hmgn3 (High mobility group nucleosome-binding domain-containing protein 3), Danio rerio

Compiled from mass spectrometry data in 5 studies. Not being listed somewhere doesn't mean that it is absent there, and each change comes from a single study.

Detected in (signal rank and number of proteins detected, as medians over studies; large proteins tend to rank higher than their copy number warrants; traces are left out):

telencephalon	#340 of 700 (1 study)
tectum and habenula	#350 of 720 (1 study)
eye	#710 of 2700 (1 study)
larva	#1800 of 6000 (1 study)
atrium	#2300 of 5300 (1 study)
ventricle	#2600 of 5000 (1 study)

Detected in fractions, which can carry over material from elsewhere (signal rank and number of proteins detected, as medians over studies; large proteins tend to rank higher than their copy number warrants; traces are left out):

lens, nucleus	#47 of 1500 (1 study)
lens, cortex	#54 of 1600 (1 study)

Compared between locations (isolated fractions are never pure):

lens nucleus vs lens cortex — lens of adult wild-type AB zebrafish — 2.2x higher (n=3)